**Holliday junction branch migration complex subunit RuvB (ruvB), Bacteroides thetaiotaomicron**

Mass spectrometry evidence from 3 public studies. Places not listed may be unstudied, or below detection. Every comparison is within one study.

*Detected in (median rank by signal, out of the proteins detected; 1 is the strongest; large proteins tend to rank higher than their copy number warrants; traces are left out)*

* cultured cells (Bacteroides thetaiotaomicron with Agathobacter rectalis) [#1100 of 2000 (1 study)]
* cultured cells [#1100 of 1900 (3 studies, 930 to 1200)]

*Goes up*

* soy protein vs glucose as sole carbon source — Bacteroides thetaiotaomicron VPI-5482 cultures in minimal medium — 1.8× (n=3)